## PE O-38:1

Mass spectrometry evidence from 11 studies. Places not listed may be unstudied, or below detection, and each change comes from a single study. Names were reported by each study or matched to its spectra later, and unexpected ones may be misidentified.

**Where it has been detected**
  blood serum (Mus musculus) — 3 studies
  whole body (Haemonchus contortus) — 1 study
  BT-549 cells (Homo sapiens) — 1 study
  brain organoids (Homo sapiens) — 1 study
  frontal cortex (Homo sapiens) — 1 study
  adrenal gland (Mus musculus) — 1 study
  eye (Mus musculus) — 1 study
  small intestine (Mus musculus) — 1 study
  testis (Mus musculus) — 1 study
  RAW264.7 cells (Mus musculus) — 1 study
  brain (Mus musculus) — 1 study
  spinal cord (Mus musculus) — 1 study
  blood plasma (Mus musculus) — 1 study
  CD8+ T cells (Mus musculus) — 1 study

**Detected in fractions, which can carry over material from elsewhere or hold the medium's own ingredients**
  frontal cortex, extracellular vesicles (Homo sapiens) — 1 study
  RAW264.7 cells, dense microsomes (Mus musculus) — 1 study
  RAW264.7 cells, mitochondria (Mus musculus) — 1 study
  RAW264.7 cells, nucleus (Mus musculus) — 1 study
  RAW264.7 cells, plasma membrane (Mus musculus) — 1 study

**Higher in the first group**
  phosphoethanolamine (1 day) vs control medium — activated OT-I CD8+ T cells from mice expanded in culture — 2.8x (n=5)
  phosphoethanolamine (3 days) vs control medium — activated OT-I CD8+ T cells from mice expanded in culture — 2.3x (n=5)
  phosphoethanolamine (5 days) vs control medium — activated OT-I CD8+ T cells from mice expanded in culture — 4.4x (n=5)

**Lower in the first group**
  Cre-positive (Myrf loss) vs Cre-negative, 12 weeks after tamoxifen — brain of Plp1-iCKO-Myrf mice — 2.6x (n=5)
  Cre-positive (Myrf loss) vs Cre-negative, 18 weeks after tamoxifen — brain of Plp1-iCKO-Myrf mice — 3x (n=6)
  Cre-positive (Myrf loss) vs Cre-negative, 24 weeks after tamoxifen — brain of Plp1-iCKO-Myrf mice — 2.1x (n=4)
  eleostearic acid (25 µM, 8 h) vs vehicle, both with non-targeting siRNA — human BT-549 breast cancer cells — 1.5x (n=3)
  ACSL1 siRNA vs non-targeting siRNA, both with vehicle — human BT-549 breast cancer cells — 3x (n=3)
  Cre-positive (Myrf loss) vs Cre-negative, 12 weeks after tamoxifen — spinal cord of Plp1-iCKO-Myrf mice — 7.4x (n=5)
  Cre-positive (Myrf loss) vs Cre-negative, 18 weeks after tamoxifen — spinal cord of Plp1-iCKO-Myrf mice — 12x (n=8)
  Cre-positive (Myrf loss) vs Cre-negative, 24 weeks after tamoxifen — spinal cord of Plp1-iCKO-Myrf mice — 9x (n=3)